**Os06g0704500 – Os06g0704500 protein, Oryza sativa [Q0D9Q0]**

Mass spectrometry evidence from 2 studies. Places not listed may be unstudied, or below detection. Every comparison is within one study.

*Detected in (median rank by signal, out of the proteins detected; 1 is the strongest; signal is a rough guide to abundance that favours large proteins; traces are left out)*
* shoot — no. 2900 of 4300 (1 study)
* shoot (Oryza sativa with Rhizoctonia solani) — no. 3000 of 4300 (1 study)
* leaf — no. 5400 of 7800 (1 study)